## SAA2-SAA4 – SAA2-SAA4 readthrough, Homo sapiens

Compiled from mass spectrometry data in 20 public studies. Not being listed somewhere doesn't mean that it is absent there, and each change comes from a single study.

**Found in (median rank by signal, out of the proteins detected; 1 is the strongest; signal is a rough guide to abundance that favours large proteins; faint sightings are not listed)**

- uterine fluid  #310 of 2400 (1 study)
- vitreous humor  #180 of 600 (2 studies, 150 to 220)
- kidney perfusate  #140 of 310 (1 study)
- bronchoalveolar lavage fluid (Homo sapiens with Severe acute respiratory syndrome coronavirus 2)  #220 of 720 (1 study)
- mitral valve  #400 of 1900 (2 studies, 170 to 620)
- bronchoalveolar lavage fluid  #440 of 910 (3 studies, 87 to 470)
- thoracic aorta  #1700 of 6800 (1 study)
- ocular surface  #870 of 1600 (1 study)
- craniopharyngioma  #2400 of 5300 (1 study)
- OKF6/TERT1 cells  #2400 of 4100 (1 study)
- temporal cortex  #3500 of 5300 (1 study)
- prefrontal cortex  #4900 of 8500 (1 study)

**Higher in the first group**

- formalin-fixed paraffin-embedded vs fresh frozen preservation, in WHO grade I meningioma tumour tissue from patients: 2.2× (n=8)
- CKD stage 5 vs healthy controls, in urine of adult people: quantified only in CKD stage 5 (n=6)

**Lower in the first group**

- triple-negative breast tumor vs matched adjacent non-tumor tissue, in surgically resected breast tissue from patients with triple-negative breast cancer: 4.6× (n=9)

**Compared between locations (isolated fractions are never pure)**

- cerebrospinal fluid vs blood plasma, medulloblastoma patients, in Homo sapiens extracellular vesicles: 5× lower (n=3)
- subacromial bursa vs supraspinatus tendon, in Homo sapiens: 1.9× lower (n=7)